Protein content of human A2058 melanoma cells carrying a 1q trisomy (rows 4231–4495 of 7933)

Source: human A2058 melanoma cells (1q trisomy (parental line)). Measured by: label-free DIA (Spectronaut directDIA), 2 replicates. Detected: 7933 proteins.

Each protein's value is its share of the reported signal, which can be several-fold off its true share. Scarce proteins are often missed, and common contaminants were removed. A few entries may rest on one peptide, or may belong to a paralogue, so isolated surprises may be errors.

| Rank | Gene name | Amount (ppm) |
| --- | --- | --- |
| 4231 | POP7 | 28 |
| 4232 | GLE1 | 28 |
| 4233 | DYNLT1 | 28 |
| 4234 | PIGT | 28 |
| 4235 | PITRM1 | 28 |
| 4236 | COMP | 27 |
| 4237 | GTF2H2 | 27 |
| 4238 | SPTLC2 | 27 |
| 4239 | NUP42 | 27 |
| 4240 | POFUT2 | 27 |
| 4241 | ABCD1 | 27 |
| 4242 | TUBB1 | 27 |
| 4243 | NUDT16 | 27 |
| 4244 | INTS10 | 27 |
| 4245 | FLVCR1 | 27 |
| 4246 | SCFD2 | 27 |
| 4247 | RFTN1 | 27 |
| 4248 | SLC46A3 | 27 |
| 4249 | LYSMD2 | 27 |
| 4250 | MGME1 | 27 |
| 4251 | RAB12 | 27 |
| 4252 | NME6 | 27 |
| 4253 | BLOC1S3 | 27 |
| 4254 | ARHGAP12 | 27 |
| 4255 | PIGU | 27 |
| 4256 | UBAP1 | 27 |
| 4257 | TMUB2 | 27 |
| 4258 | GTF2H3 | 27 |
| 4259 | ST6GALNAC3 | 27 |
| 4260 | WDFY2 | 27 |
| 4261 | NCAM1 | 27 |
| 4262 | POM121C | 27 |
| 4263 | EHMT1 | 27 |
| 4264 | SERPING1 | 27 |
| 4265 | TMEM128 | 27 |
| 4266 | ISY1 | 27 |
| 4267 | BAIAP2L2 | 27 |
| 4268 | GCAT | 27 |
| 4269 | RAP1A | 27 |
| 4270 | GATM | 27 |
| 4271 | CRADD | 27 |
| 4272 | SMARCD2 | 27 |
| 4273 | INO80B | 27 |
| 4274 | STAT2 | 27 |
| 4275 | SEMA3B | 27 |
| 4276 | RETREG2 | 27 |
| 4277 | GOLGA7 | 27 |
| 4278 | FCF1 | 27 |
| 4279 | ADGRG6 | 27 |
| 4280 | ELF3 | 27 |
| 4281 | BTD | 27 |
| 4282 | CAVIN3 | 27 |
| 4283 | RABGEF1 | 27 |
| 4284 | PTGES | 27 |
| 4285 | GATD1 | 27 |
| 4286 | HAUS6 | 27 |
| 4287 | MED4 | 27 |
| 4288 | ELOA | 27 |
| 4289 | DPH5 | 27 |
| 4290 | NFYA | 27 |
| 4291 | SAP130 | 27 |
| 4292 | CLASP2 | 27 |
| 4293 | TAOK3 | 27 |
| 4294 | CHD3 | 27 |
| 4295 | NDOR1 | 27 |
| 4296 | OSBPL1A | 27 |
| 4297 | DHRS11 | 27 |
| 4298 | USP9Y | 27 |
| 4299 | CXADR | 27 |
| 4300 | C11orf54 | 27 |
| 4301 | NOP9 | 27 |
| 4302 | NAGA | 27 |
| 4303 | AFM | 27 |
| 4304 | KRI1 | 27 |
| 4305 | STX18 | 27 |
| 4306 | TRIM11 | 27 |
| 4307 | STX8 | 27 |
| 4308 | CBX4 | 27 |
| 4309 | LPCAT2 | 27 |
| 4310 | SUZ12 | 27 |
| 4311 | FABP3 | 27 |
| 4312 | TRIM26 | 27 |
| 4313 | GOLGB1 | 27 |
| 4314 | GSKIP | 27 |
| 4315 | C2orf49 | 27 |
| 4316 | TUSC3 | 27 |
| 4317 | PUM2 | 27 |
| 4318 | ATG7 | 27 |
| 4319 | RASSF1 | 26 |
| 4320 | TPM2 | 26 |
| 4321 | EPN2 | 26 |
| 4322 | DDA1 | 26 |
| 4323 | ELOVL5 | 26 |
| 4324 | MRPS18A | 26 |
| 4325 | VPS36 | 26 |
| 4326 | MAGEA1 | 26 |
| 4327 | SOX10 | 26 |
| 4328 | SFSWAP | 26 |
| 4329 | HMG20A | 26 |
| 4330 | POLR3B | 26 |
| 4331 | APOOL | 26 |
| 4332 | AGRN | 26 |
| 4333 | NCEH1 | 26 |
| 4334 | COL18A1 | 26 |
| 4335 | AIDA | 26 |
| 4336 | RNF31 | 26 |
| 4337 | JUND | 26 |
| 4338 | DERPC | 26 |
| 4339 | NUDT2 | 26 |
| 4340 | TBK1 | 26 |
| 4341 | DNM1 | 26 |
| 4342 | GEMIN8 | 26 |
| 4343 | MCRIP1 | 26 |
| 4344 | BNIP2 | 26 |
| 4345 | INTS13 | 26 |
| 4346 | SFRP1 | 26 |
| 4347 | YIPF2 | 26 |
| 4348 | PPP3R1 | 26 |
| 4349 | GPATCH11 | 26 |
| 4350 | UQCR11 | 26 |
| 4351 | WAPL | 26 |
| 4352 | NDC1 | 26 |
| 4353 | DIAPH2 | 26 |
| 4354 | TUBGCP4 | 26 |
| 4355 | SPAG1 | 26 |
| 4356 | PPOX | 26 |
| 4357 | POLE4 | 26 |
| 4358 | C1orf174 | 26 |
| 4359 | KCTD15 | 26 |
| 4360 | PYCR1 | 26 |
| 4361 | DPY19L1 | 26 |
| 4362 | PPIL2 | 26 |
| 4363 | ACAD8 | 26 |
| 4364 | SLC33A1 | 26 |
| 4365 | SGSH | 26 |
| 4366 | PABPC4L | 26 |
| 4367 | AATF | 26 |
| 4368 | SREK1 | 26 |
| 4369 | RNF149 | 26 |
| 4370 | KIF1B | 26 |
| 4371 | TAF9B | 26 |
| 4372 | MED17 | 26 |
| 4373 | MED15 | 26 |
| 4374 | ENDOG | 26 |
| 4375 | MRFAP1 | 26 |
| 4376 | NR2C2AP | 26 |
| 4377 | SLBP | 26 |
| 4378 | TSPYL1 | 26 |
| 4379 | GPRC5A | 26 |
| 4380 | GGPS1 | 26 |
| 4381 | OBSL1 | 26 |
| 4382 | ISCU | 26 |
| 4383 | SNRNP27 | 26 |
| 4384 | ARHGEF40 | 26 |
| 4385 | PIEZO1 | 26 |
| 4386 | NGLY1 | 26 |
| 4387 | ATG16L1 | 26 |
| 4388 | MICOS10 | 26 |
| 4389 | NAGPA | 26 |
| 4390 | C1GALT1 | 26 |
| 4391 | C17orf75 | 26 |
| 4392 | GHDC | 26 |
| 4393 | SYNJ1 | 26 |
| 4394 | PEX5 | 26 |
| 4395 | B4GALT6 | 26 |
| 4396 | BMI1 | 26 |
| 4397 | LCLAT1 | 26 |
| 4398 | QNG1 | 25 |
| 4399 | MAD2L1BP | 25 |
| 4400 | TMA16 | 25 |
| 4401 | SMAP1 | 25 |
| 4402 | LPGAT1 | 25 |
| 4403 | BNIP1 | 25 |
| 4404 | SELENOS | 25 |
| 4405 | MARK3 | 25 |
| 4406 | PPP1R12C | 25 |
| 4407 | TCF25 | 25 |
| 4408 | MAPK9 | 25 |
| 4409 | FAM120C | 25 |
| 4410 | FANCD2 | 25 |
| 4411 | XPA | 25 |
| 4412 | AASS | 25 |
| 4413 | ANKZF1 | 25 |
| 4414 | TRNAU1AP | 25 |
| 4415 | CHST6 | 25 |
| 4416 | DLGAP5 | 25 |
| 4417 | MRPS12 | 25 |
| 4418 | CHMP3 | 25 |
| 4419 | GCC2 | 25 |
| 4420 | MYO9B | 25 |
| 4421 | DGKA | 25 |
| 4422 | ORC2 | 25 |
| 4423 | ATG5 | 25 |
| 4424 | SPAG6 | 25 |
| 4425 | LCMT1 | 25 |
| 4426 | VPS41 | 25 |
| 4427 | HELZ | 25 |
| 4428 | PRAME | 25 |
| 4429 | PIK3R1 | 25 |
| 4430 | SETDB2 | 25 |
| 4431 | E2F4 | 25 |
| 4432 | NUMB | 25 |
| 4433 | TAGLN | 25 |
| 4434 | TP53BP2 | 25 |
| 4435 | CARMIL1 | 25 |
| 4436 | ANAPC5 | 25 |
| 4437 | CEP41 | 25 |
| 4438 | MVK | 25 |
| 4439 | MED16 | 25 |
| 4440 | CCNB1 | 25 |
| 4441 | CREB1 | 25 |
| 4442 | FBXO30 | 25 |
| 4443 | ZNF593 | 25 |
| 4444 | STK3 | 25 |
| 4445 | SLC12A9 | 25 |
| 4446 | PTPN2 | 25 |
| 4447 | ABCB10 | 25 |
| 4448 | GTF2E2 | 25 |
| 4449 | EHMT2 | 25 |
| 4450 | OXR1 | 25 |
| 4451 | GCFC2 | 25 |
| 4452 | GTF3C3 | 25 |
| 4453 | RAB4A | 25 |
| 4454 | RARS2 | 25 |
| 4455 | DNA2 | 25 |
| 4456 | SYVN1 | 25 |
| 4457 | TTC27 | 25 |
| 4458 | EIF1AX | 25 |
| 4459 | BET1 | 25 |
| 4460 | POLR1E | 25 |
| 4461 | MST1R | 25 |
| 4462 | TIMM17A | 25 |
| 4463 | ACADS | 25 |
| 4464 | NOTCH2 | 25 |
| 4465 | VTI1A | 25 |
| 4466 | DDX51 | 25 |
| 4467 | PRR11 | 25 |
| 4468 | UBL7 | 25 |
| 4469 | HSF1 | 25 |
| 4470 | MFSD1 | 25 |
| 4471 | MLYCD | 25 |
| 4472 | COQ8B | 25 |
| 4473 | BCAM | 25 |
| 4474 | CNOT3 | 25 |
| 4475 | PLPP2 | 25 |
| 4476 | PARS2 | 25 |
| 4477 | TRAPPC12 | 25 |
| 4478 | SUMF1 | 25 |
| 4479 | PMM1 | 25 |
| 4480 | PPM1H | 25 |
| 4481 | CBLL1 | 25 |
| 4482 | RCOR1 | 25 |
| 4483 | RPAP1 | 25 |
| 4484 | TMEM260 | 25 |
| 4485 | SLC39A1 | 25 |
| 4486 | PEX3 | 25 |
| 4487 | DUS2 | 25 |
| 4488 | TIMMDC1 | 25 |
| 4489 | SKP2 | 25 |
| 4490 | COL3A1 | 24 |
| 4491 | COMMD6 | 24 |
| 4492 | CHM | 24 |
| 4493 | HSPA12A | 24 |
| 4494 | PFKFB3 | 24 |
| 4495 | ADGRG1 | 24 |